**Chlorocebus sabaeus LGMN (Legumain) [A0A0D9RFR3]**

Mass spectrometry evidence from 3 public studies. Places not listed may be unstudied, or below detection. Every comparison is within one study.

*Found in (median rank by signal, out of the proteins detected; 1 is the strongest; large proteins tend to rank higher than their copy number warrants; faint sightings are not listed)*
• Vero E6 cells (Chlorocebus sabaeus with Severe acute respiratory syndrome coronavirus 2) [rank 1400 of 5300 (2 studies, 760 to 2000)]
• COS-7 cells [rank 2400 of 7900 (1 study)]

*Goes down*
• Vero E6 African green monkey kidney cells; SARS-CoV-2 infection (24 h) vs mock: 2× (n=3)